## PI 16:1_18:0

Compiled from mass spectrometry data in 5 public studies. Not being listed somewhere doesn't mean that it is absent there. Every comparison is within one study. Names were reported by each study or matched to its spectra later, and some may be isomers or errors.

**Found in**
tongue (Homo sapiens); 1 study
MDA-MB-231 cells (Homo sapiens); 1 study
U2OS cells (Homo sapiens); 1 study
KPC cells (Mus musculus); 1 study
spleen (Myotis lucifugus); 1 study
spleen (Myotis lucifugus with Pseudogymnoascus destructans); 1 study
white adipose tissue (Myotis lucifugus); 1 study

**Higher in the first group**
Zeb1 stable knockdown vs shCtrl control, in human MDA-MB-231 breast cancer cells: 3.2-fold (n=9)